# PRT6, E3 ubiquitin-protein ligase PRT6 in Arabidopsis thaliana

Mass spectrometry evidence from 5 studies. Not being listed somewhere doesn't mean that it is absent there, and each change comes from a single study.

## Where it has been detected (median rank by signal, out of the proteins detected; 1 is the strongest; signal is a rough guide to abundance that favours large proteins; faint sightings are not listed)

root — no. 3000 of 7100 (2 studies, 1900 to 4100)
whole plant — no. 6200 of 10000 (1 study)

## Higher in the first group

nitrogen starvation vs control with nitrogen, in Arabidopsis thaliana Col-0 plants: 1.6-fold (n=4)

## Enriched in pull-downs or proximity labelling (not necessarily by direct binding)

5PCP-InsP5 bead pull-down vs control beads, in shoots of 3-week-old Arabidopsis thaliana seedlings: quantified only in InsP7 analog beads (n=2)